**3-Amino-1,2-propanediol**

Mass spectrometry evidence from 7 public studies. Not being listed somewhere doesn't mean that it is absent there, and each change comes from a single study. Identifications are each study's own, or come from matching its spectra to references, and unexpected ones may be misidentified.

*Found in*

• latex (Hevea brasiliensis) [1 study]
• feces (Homo sapiens with microbial community) [1 study]
• feces (Mus musculus with Bacteroides acidifaciens) [1 study]
• feces (Mus musculus) [1 study]
• cecum (Mus musculus with microbial community) [1 study]
• gut (microbial community with Mus musculus) [1 study]
• small intestine contents (microbial community with Mus musculus) [1 study]
• cecal contents (microbial community with Mus musculus) [1 study]

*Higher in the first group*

• cecal contents of BALB/c mice colonized with a 14-member synthetic human gut microbiota vs cecal contents of germ-free BALB/c mice; 14SM colonization vs germ-free, both on fiber-free diet: quantified only in 14SM fiber-free (n=4)
• cecal contents of BALB/c mice colonized with a 14-member synthetic human gut microbiota vs cecal contents of germ-free BALB/c mice; 14SM colonization vs germ-free, both on fiber-rich diet: quantified only in 14SM fiber-rich (n=4)
• feces of germ-free C57BL/6 mice; Bacteroides acidifaciens colonization vs germ-free: quantified only in B. acidifaciens (n=4)

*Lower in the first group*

• cecal contents of adult C57BL/6 mice; streptomycin treatment vs untreated: 2.1× (n=4)